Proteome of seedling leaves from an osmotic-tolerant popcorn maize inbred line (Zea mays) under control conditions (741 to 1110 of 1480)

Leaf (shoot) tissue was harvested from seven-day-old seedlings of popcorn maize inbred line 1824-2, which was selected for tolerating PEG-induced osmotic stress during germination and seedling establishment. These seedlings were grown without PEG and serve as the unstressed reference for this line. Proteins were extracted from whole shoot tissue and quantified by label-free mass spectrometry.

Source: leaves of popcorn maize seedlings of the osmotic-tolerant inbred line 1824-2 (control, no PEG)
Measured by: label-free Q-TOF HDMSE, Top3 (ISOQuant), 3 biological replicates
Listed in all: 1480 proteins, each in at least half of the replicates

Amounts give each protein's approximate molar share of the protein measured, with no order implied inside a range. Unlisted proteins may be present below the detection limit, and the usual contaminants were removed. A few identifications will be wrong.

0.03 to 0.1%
A0A804NLI1 (6-phosphogluconate dehydrogenase_ decarboxylating); A0A804NWE9 (GDSL esterase/lipase); atpF (ATP synthase subunit b, chloroplastic); CHIB (Endochitinase B); K7UCH1 (CCT-theta); LOC100191453 (NADH dehydrogenase [ubiquinone] iron-sulfur protein 1 mitochondrial); LOC100191520 (Mitochondrial-processing peptidase subunit beta mitochondrial); LOC100192060 (Blue fluorescent1); LOC100192774 (30S ribosomal protein S4_ chloroplastic); LOC100192989 (Ras-related protein ARA-3); LOC100193258 (60S ribosomal protein L27); LOC100193344 (Ras-related protein ARA-4); LOC100193827 (non-specific serine/threonine protein kinase); LOC100194039 (4-hydroxy-tetrahydrodipicolinate reductase); LOC100272845 (Fructose-bisphosphate aldolase); LOC100273789 (HP domain-containing protein); LOC100273860 (Glutaredoxin-dependent peroxiredoxin); LOC100273868 (ATP citrate synthase); LOC100274119 (Aspartate aminotransferase); LOC100274472 (Glutamate-oxaloacetate transaminase5); LOC100275334 (NADH-ubiquinone oxidoreductase 21kDa subunit N-terminal domain-containing protein); LOC100276033 (ACT domain-containing protein ACR); LOC100280237 (Ribonuclease).
LOC100280404 (NADH dehydrogenase [ubiquinone] iron-sulfur protein 1 mitochondrial); LOC100280536 (Protein DJ-1 homolog D); LOC100281042 (Phenylalanine ammonia-lyase); LOC100281532 (Phenylalanine ammonia-lyase); LOC100282053 (S-formylglutathione hydrolase); LOC100282236 (4-aminobutyrate--pyruvate transaminase); LOC100282813 (Alpha-soluble NSF attachment protein); LOC100283215 (14-3-3 domain-containing protein); LOC100284304 (Large ribosomal subunit protein uL6 alpha-beta domain-containing protein); LOC100284964 (Histidinol dehydrogenase_ chloroplastic); LOC100285073 (GDSL esterase/lipase LTL1); LOC100286153 (5-methyltetrahydropteroyltriglutamate--homocysteine S-methyltransferase); LOC100286245 (3-isopropylmalate dehydratase small subunit 2); LOC100381284 (Serine/threonine-protein phosphatase); LOC100381531 (Polyadenylate-binding protein); LOC100382493 (CCT-theta); LOC100383193 (Protein plastid transcriptionally active 16_ chloroplastic); LOC100383470 (Monocopper oxidase-like protein SKU5); LOC100501384 (MA3 domain-containing protein); LOC103627664 (Enhancer of mRNA-decapping protein 4); LOC103636097 (Uncharacterized protein); LOC103645944 (4-aminobutyrate--pyruvate transaminase); LOC118471889 (Glutathione S-transferase).
LOC118476174 (Serine hydroxymethyltransferase); LOC542113 (Nucleosome assembly protein 1); LOC542636 (Nucleoplasmin-like domain-containing protein); LOC542749 (Annexin); nad7 (NAD(P)H dehydrogenase subunit H); PURA (Adenylosuccinate synthetase_ chloroplastic); TUBA6 (Tubulin alpha-6 chain); ZEAMMB73_Zm00001d002880 (3-isopropylmalate dehydrogenase); ZEAMMB73_Zm00001d003016 (Phenylalanine ammonia-lyase); ZEAMMB73_Zm00001d013019 (Mitochondrial Rho GTPase); ZEAMMB73_Zm00001d025413 (40S ribosomal protein S10-1); ZEAMMB73_Zm00001d028542 (Large ribosomal subunit protein uL4c); ZEAMMB73_Zm00001d036608 (alpha-glucosidase); ZEAMMB73_Zm00001d038792 (Phosphotransferase); ZEAMMB73_Zm00001d040399 (Peroxidase).

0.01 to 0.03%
A0A1D6MTX4 (ABC transporter domain-containing protein); A0A804M6P4 (RNA helicase); A0A804MAR1 (Uncharacterized protein); A0A804MAU3 (CHL-CPN10); A0A804MIT7 (Pyruvate dehydrogenase E1 component subunit alpha); A0A804N6V2 (Translation elongation factor G); A0A804ND19 (4-coumarate--CoA ligase); A0A804NTK6 (Phenylalanine ammonia-lyase); A0A804NTN9 (ATP-dependent Clp protease proteolytic subunit); A0A804NV40 (carbamoyl-phosphate synthase (glutamine-hydrolyzing)); A0A804P2H5 (50S ribosomal protein L21_ chloroplastic); A0A804P5R0 (Coatomer gamma subunit appendage Ig-like subdomain domain-containing protein); A0A804PMF6 (Uncharacterized protein); A0A804PQJ8 (AAA+ ATPase domain-containing protein); A0A804PV74 (NADP-dependent oxidoreductase domain-containing protein); A0A804Q5J6 (Calreticulin); A0A804QL86 (Aspergillus nuclease S1); A0A804R5C9 (Bacterial surface antigen (D15) domain-containing protein); A0A804R7U4 (LL-diaminopimelate aminotransferase); ACT1 (Actin-1); ALS1 (Acetolactate synthase 1, chloroplastic); AMADH2 (Aminoaldehyde dehydrogenase 2); asn3 (Asparagine synthetase [glutamine-hydrolyzing]); atp8 (H(+)-transporting two-sector ATPase); B6TNW8 (Inosine triphosphate pyrophosphatase); CGTb (Glycosyltransferase); DHAR3 (glutathione dehydrogenase (ascorbate)); FPS (Farnesyl pyrophosphate synthase).
GDH1 (Glutamate dehydrogenase); LOC100037775 (acetyl-CoA carboxylase); LOC100170238 (tryptophan synthase); LOC100191154 (Proteasome subunit alpha type); LOC100191237 (Lactoylglutathione lyase); LOC100191240 (Putative aldo-keto reductase 4); LOC100191348 (Tryptophan synthase beta chain-like PALP domain-containing protein); LOC100191418 (Putative beta-D-xylosidase 7); LOC100191507 (WPP domain-containing protein); LOC100191738 (3-ketoacyl-CoA synthase); LOC100191802 (Dolichyl-diphosphooligosaccharide--protein glycosyltransferase 48 kDa subunit); LOC100191894 (shikimate dehydrogenase (NADP(+))); LOC100192002 (Cation-transporting P-type ATPase C-terminal domain-containing protein); LOC100192017 (aminodeoxychorismate lyase); LOC100192468 (quinol--cytochrome-c reductase); LOC100192580 (Eukaryotic translation initiation factor 3 subunit G); LOC100192850 (Uroporphyrinogen decarboxylase (URO-D) domain-containing protein); LOC100192879 (26S proteasome non-ATPase regulatory subunit 8); LOC100192909 (Coatomer subunit alpha); LOC100192950 (Actin-interacting protein 1-2); LOC100192966 (NAD(P)-binding Rossmann-fold superfamily protein); LOC100193244 (Pyruvate kinase); LOC100193485 (26S proteasome non-ATPase regulatory subunit 11-like protein); LOC100193663 (Malate dehydrogenase); LOC100193730 (AB hydrolase-1 domain-containing protein); LOC100193743 (Malate dehydrogenase); LOC100193813 (Nuclear transport factor 2 (NTF2) family protein with RNA binding (RRM-RBD-RNP motifs) domain); LOC100193826 (hydroxyacylglutathione hydrolase).
LOC100193860 (Mitochondrial import inner membrane translocase subunit Tim17/Tim22/Tim23 family protein); LOC100194026 (Elongation factor Tu); LOC100194029 (NAD(P)-binding Rossmann-fold superfamily protein); LOC100194050 (Phosphoenolpyruvate carboxylase family protein); LOC100194112 (30S ribosomal protein S3_ chloroplastic); LOC100194338 (Citrate synthase); LOC100194386 (Shikimate O-hydroxycinnamoyltransferase); LOC100216577 (Coatomer WD associated region domain-containing protein); LOC100216585 (Acireductone dioxygenase); LOC100216593 (Eukaryotic translation initiation factor 3 subunit B); LOC100216722 (Cysteine synthase); LOC100216780 (Photosynthetic NDH subunit of subcomplex B 2 chloroplastic); LOC100217011 (Peroxidase); LOC100217040 (Isovaleryl-CoA dehydrogenase_ mitochondrial); LOC100217268 (RRM domain-containing protein); LOC100272318 (RRM domain-containing protein); LOC100272475 (Eukaryotic translation initiation factor 3 subunit C); LOC100272563 (methenyltetrahydrofolate cyclohydrolase); LOC100272772 (monodehydroascorbate reductase (NADH)); LOC100272851 (Eukaryotic translation initiation factor 3 subunit H); LOC100272953 (Isopropylmalate dehydrogenase-like domain-containing protein); LOC100272979 (3-dehydroquinate synthase); LOC100273121 (Carboxypeptidase); LOC100273233 (Regulator of chromosome condensation2); LOC100273379 (Reactive Intermediate Deaminase A chloroplastic); LOC100273435 (diaminopimelate epimerase); LOC100273476 (X8 domain-containing protein); LOC100273645 (60S ribosomal protein L13).
LOC100273650 (Putative carboxylesterase 8); LOC100273729 (SOUL heme-binding family protein); LOC100273907 (Lysine--tRNA ligase); LOC100273935 (Germin-like protein); LOC100274092 (Dolichyl-diphosphooligosaccharide--protein glycosyltransferase 48 kDa subunit); LOC100274227 (40S ribosomal protein S7); LOC100274416 (V-type proton ATPase subunit C); LOC100274445 (AAA+ ATPase domain-containing protein); LOC100274470 (phosphopyruvate hydratase); LOC100274480 (Putative desiccation-related protein LEA14); LOC100274592 (isocitrate dehydrogenase (NADP(+))); LOC100274696 (Tetratricopeptide repeat (TPR)-containing protein); LOC100274928 (MPN domain-containing protein); LOC100275494 (Rhodanese domain-containing protein); LOC100275557 (NADH:ubiquinone reductase (non-electrogenic)); LOC100276029 (Succinate dehydrogenase10); LOC100276821 (Chalcone-flavonone isomerase family protein); LOC100278292 (Photosynthetic NDH subunit of subcomplex B 2 chloroplastic); LOC100279212 (histidine--tRNA ligase); LOC100279253 (aspartate--tRNA ligase); LOC100279368 (Late embryogenesis abundant (LEA) hydroxyproline-rich glycoprotein family); LOC100279373 (Dihydrolipoamide acetyltransferase component of pyruvate dehydrogenase complex); LOC100279403 (Aldo-keto reductase family 4 member C9); LOC100279494 (Ubiquitin thioesterase OTU); LOC100279566 (Subtilisin-like protease SBT1.4); LOC100279573 (Citrate synthase); LOC100279736 (GTP-binding protein SAR1A); LOC100279740 (Ubiquitin-conjugating enzyme E2 variant 1C).
LOC100279844 (Leucine-rich repeat (LRR) family protein); LOC100279923 (NADPH--cytochrome P450 reductase); LOC100279948 (Beta-galactosidase); LOC100280147 (Protease Do-like 2 chloroplastic); LOC100280148 (beta-glucosidase); LOC100280169 (Aspartic proteinase A1); LOC100280276 (CN hydrolase domain-containing protein); LOC100280449 (Pyrophosphate--fructose 6-phosphate 1-phosphotransferase subunit alpha); LOC100280481 (Lactoylglutathione lyase); LOC100280512 (B5 domain-containing protein); LOC100280528 (OB-fold nucleic acid binding domain containing protein); LOC100280631 (Serpin domain-containing protein); LOC100280714 (beta-ketoacyl-[acyl-carrier-protein] synthase III); LOC100280873 (Protein transport protein Sec61 beta subunit); LOC100281089 (4-coumarate--CoA ligase); LOC100281110 (Eukaryotic translation initiation factor 3 subunit I); LOC100281241 (V-type proton ATPase subunit C); LOC100281329 (Large ribosomal subunit protein uL5c); LOC100281346 (Protein kinase domain-containing protein); LOC100281378 (Alpha/beta-Hydrolases superfamily protein); LOC100281485 (asparagine--tRNA ligase); LOC100281588 (Purple acid phosphatase); LOC100281592 (Glucose-6-phosphate isomerase); LOC100282031 (peptidylprolyl isomerase); LOC100282099 (PRA1 family protein); LOC100282100 (26S protease regulatory subunit S10B); LOC100282124 (Peroxidase); LOC100282254 (60S ribosomal protein L13).
LOC100282270 (K Homology domain-containing protein); LOC100282332 (Vacuolar protein sorting 26); LOC100282341 (Probable methylthioribulose-1-phosphate dehydratase); LOC100282385 (Ubiquitin carboxyl-terminal hydrolase); LOC100282444 (Glycylpeptide N-tetradecanoyltransferase); LOC100282551 (UDP-N-acetylglucosamine diphosphorylase 2); LOC100282808 (PITH domain-containing protein); LOC100282838 (Peptidase M24 domain-containing protein); LOC100282878 (Diphosphomevalonate decarboxylase); LOC100282890 (ABC transporter G family member 5); LOC100282981 (Glyceraldehyde-3-phosphate dehydrogenase); LOC100282986 (Multiple organellar RNA editing factor 8 chloroplastic/mitochondrial); LOC100283140 (14-3-3 domain-containing protein); LOC100283145 (Glycine-rich RNA-binding protein RZ1A); LOC100283243 (O-methyltransferase family protein); LOC100283301 (6_7-dimethyl-8-ribityllumazine synthase); LOC100283354 (Prolyl carboxypeptidase like protein); LOC100283397 (threonine synthase); LOC100283449 (Beta alanine synthase1); LOC100283690 (thioredoxin-dependent peroxiredoxin); LOC100283738 (Hsp70-interacting protein N-terminal domain-containing protein); LOC100283826 (Cysteine protease 1); LOC100283901 (Ras-related protein RABH1b); LOC100283933 (dTMP kinase); LOC100283974 (S5 DRBM domain-containing protein); LOC100283981 (Proteasome subunit beta); LOC100284078 (Plastid-lipid-associated protein 2); LOC100284265 (Eukaryotic translation initiation factor 3 subunit E).
LOC100284266 (W2 domain-containing protein); LOC100284350 (Macrophage migration inhibitory factor); LOC100284499 (Phospho-2-dehydro-3-deoxyheptonate aldolase); LOC100284565 (Stem 28 kDa glycoprotein); LOC100284566 (RRM domain-containing protein); LOC100284700 (PCI domain-containing protein); LOC100284805 (10-deacetylbaccatin III 10-O-acetyltransferase); LOC100284826 (succinate--CoA ligase (ADP-forming)); LOC100284936 (Polygalacturonase inhibitor 1); LOC100285173 (50S ribosomal protein L11); LOC100285190 (phosphoserine phosphatase); LOC100285285 (Cytochrome P450 family 87 subfamily A polypeptide 6); LOC100285412 (Dynamin-related protein 5A); LOC100285569 (STI1 domain-containing protein); LOC100285758 (peptidylprolyl isomerase); LOC100285774 (Oxysterol-binding protein-related protein 3B); LOC100285908 (4-coumarate--CoA ligase); LOC100285961 (T-complex protein 1 subunit gamma); LOC100285997 (shikimate dehydrogenase (NADP(+))); LOC100286003 (Heat shock protein 90-6 mitochondrial); LOC100304315 (Aconitate hydratase); LOC100381766 (V-type proton ATPase subunit a); LOC100381785 (RNA helicase); LOC100381818 (Dihydrolipoyl dehydrogenase); LOC100381933 (E1 ubiquitin-activating enzyme); LOC100382451 (30S ribosomal protein S6 alpha chloroplastic); LOC100382650 (3-hydroxyisobutyryl-CoA hydrolase); LOC100382679 (Outer envelope pore protein 24A chloroplastic).
LOC100383209 (valine--tRNA ligase); LOC100383847 (2-oxoglutarate dehydrogenase_ mitochondrial); LOC100384330 (26S proteasome non-ATPase regulatory subunit 2 homolog); LOC100500945 (coproporphyrinogen oxidase); LOC100501272 (Phospho-2-dehydro-3-deoxyheptonate aldolase); LOC100857099 (Guanine-nucleotide-exchange protein); LOC101027200 (Ubiquitin-like domain-containing protein); LOC103626016 (threonine--tRNA ligase); LOC103627523 (tripeptidyl-peptidase II); LOC103627785 (Fe2OG dioxygenase domain-containing protein); LOC103630457 (GroES-like zinc-binding alcohol dehydrogenase family protein); LOC103630633 (ATP-dependent 6-phosphofructokinase); LOC103631988 (polyribonucleotide nucleotidyltransferase); LOC103634566 (ATP-dependent Clp protease proteolytic subunit); LOC103635138 (H(+)-exporting diphosphatase); LOC103639139 (Putative nucleolar protein 5-1); LOC103639168 (ABC transporter E family member 2); LOC103639463 (Mitochondrial outer membrane protein porin 2); LOC103639569 (Cell division cycle protein 48); LOC103640683 (peptidylprolyl isomerase); LOC103640823 (4-coumarate--CoA ligase); LOC103641883 (Elongation factor G_ chloroplastic); LOC103645845 (UDP-glycosyltransferases domain-containing protein); LOC103646667 (Tr-type G domain-containing protein); LOC103646865 (Fe-S cluster assembly factor HCF101_ chloroplastic); LOC103652905 (Protein transport protein SEC23); LOC103654182 (Nudix hydrolase 3); LOC103654814 (Coatomer subunit beta').
LOC103654835 (Ubiquitin family protein); LOC107275245 (50S ribosomal protein L12-1); LOC118476033 (Mitochondrial carnitine/acylcarnitine carrier-like protein); LOC541705 (Pyruvate dehydrogenase E1 component subunit beta); LOC541828 (glutathione transferase); LOC541933 (NAP1-related protein 2); LOC542072 (Glucose-1-phosphate adenylyltransferase); LOC542144 (Mitogen-activated protein kinase); LOC542153 (protein-serine/threonine phosphatase); LOC542160 (26S protease regulatory subunit 6B); LOC542166 (4-coumarate--CoA ligase); LOC542323 (60S acidic ribosomal protein P2-5); LOC542328 (H(+)-exporting diphosphatase); LOC542379 (4-hydroxy-tetrahydrodipicolinate synthase); LOC542421 (Calnexin homolog2); LOC542422 (Protein BTR1); LOC542656 (Bifunctional protein FolD 4 chloroplastic); LOC542702 (phospholipase D); LOC542737 (Glucose-1-phosphate adenylyltransferase); LOC542748 (Thioesterase family protein_ mRNA); LOC542764 (Superoxide dismutase); LOC606412 (protein disulfide-isomerase); LOC606414 (protein disulfide-isomerase); LOC606466 (Pyruvate kinase); mbd105 (Brain acid soluble protein 1); MMT1 (Methionine S-methyltransferase); ndhJ (NAD(P)H-quinone oxidoreductase subunit J, chloroplastic); OPR8 (12-oxo-phytodienoic acid reductase).
P19656 (Non-specific lipid-transfer protein); P80617 (Unknown protein from spot 207 of 2D-PAGE of etiolated coleoptile); PDIL2-1 (protein disulfide-isomerase); PEP4 (Phosphoenolpyruvate carboxylase 2); PHB2 (Prohibitin); Q9ZT66 (Endo-1,3;1,4-beta-D-glucanase); RAB2A (Ras-related protein Rab-2-A); rf2b (Aldehyde dehydrogenase2); RNRL1 (Ribonucleoside-diphosphate reductase); RPS11 (Small ribosomal subunit protein uS17); ZEAMMB73_Zm00001d003817 (1_4-alpha-glucan branching enzyme); ZEAMMB73_Zm00001d004171 (transketolase); ZEAMMB73_Zm00001d004753 (Dirigent protein); ZEAMMB73_Zm00001d004960 (2-isopropylmalate synthase); ZEAMMB73_Zm00001d006725 (Eukaryotic peptide chain release factor subunit 1-1); ZEAMMB73_Zm00001d007564 (Putative ATP synthase 24 kDa subunit mitochondrial); ZEAMMB73_Zm00001d010500 (ERBB-3 BINDING PROTEIN 1); ZEAMMB73_Zm00001d010796 (Phosphotransferase); ZEAMMB73_Zm00001d011100 (Eukaryotic translation initiation factor 3 subunit F); ZEAMMB73_Zm00001d012173 (fructokinase); ZEAMMB73_Zm00001d013111 (DnaJ protein); ZEAMMB73_Zm00001d013223 (aspartate-semialdehyde dehydrogenase); ZEAMMB73_Zm00001d014093 (acetyl-CoA C-acyltransferase); ZEAMMB73_Zm00001d014792 (Shepherd-like1); ZEAMMB73_Zm00001d016248 (Citrate synthase); ZEAMMB73_Zm00001d020343 (4-coumarate--CoA ligase); ZEAMMB73_Zm00001d023215 (Agmatine coumaroyltransferase); ZEAMMB73_Zm00001d023749 (Prolyl endopeptidase).
ZEAMMB73_Zm00001d025249 (Amidohydrolase-related domain-containing protein); ZEAMMB73_Zm00001d025286 (Cytochrome b-c1 complex subunit Rieske_ mitochondrial); ZEAMMB73_Zm00001d027326 (Actin-related protein 4); ZEAMMB73_Zm00001d028102 (Outer mitochondrial membrane protein porin); ZEAMMB73_Zm00001d028201 (SecY protein transport family protein); ZEAMMB73_Zm00001d028562 (fructose-bisphosphatase); ZEAMMB73_Zm00001d028918 (NADH ubiquinone oxidoreductase1); ZEAMMB73_Zm00001d029087 (Sucrose synthase); ZEAMMB73_Zm00001d029457 (protein-disulfide reductase); ZEAMMB73_Zm00001d030701 (ribose-5-phosphate isomerase); ZEAMMB73_Zm00001d030859 (Serine hydroxymethyltransferase); ZEAMMB73_Zm00001d031856 (Glutaredoxin-C5 chloroplastic); ZEAMMB73_Zm00001d032010 (26S proteasome non-ATPase regulatory subunit 3 homolog A); ZEAMMB73_Zm00001d032224 (Dihydrolipoamide acetyltransferase component of pyruvate dehydrogenase complex); ZEAMMB73_Zm00001d032282 (Aminopeptidase); ZEAMMB73_Zm00001d034241 (Malate dehydrogenase); ZEAMMB73_Zm00001d034630 (Leukotriene A-4 hydrolase-like protein); ZEAMMB73_Zm00001d037521 (Acyl-coenzyme A oxidase 4 peroxisomal); ZEAMMB73_Zm00001d044103 (adenylate kinase); ZEAMMB73_Zm00001d044575 (Alpha/beta-Hydrolases superfamily protein); ZEAMMB73_Zm00001d045911 (Uncharacterized conserved protein (UCP030210)); ZEAMMB73_Zm00001d047500 (Large ribosomal subunit protein eL22); ZEAMMB73_Zm00001d047603 (Adenylosuccinate lyase); ZEAMMB73_Zm00001d047910 (V-type proton ATPase subunit a); ZEAMMB73_Zm00001d049407 (Polyphenol oxidase chloroplastic); ZEAMMB73_Zm00001d053232 (26S proteasome non-ATPase regulatory subunit 3 homolog A); ZEAMMB73_Zm00001d053308 (Uncharacterized protein); ZEAMMB73_Zm00001d053580 (Acetyltransferase component of pyruvate dehydrogenase complex).
Zlp (Zeamatin).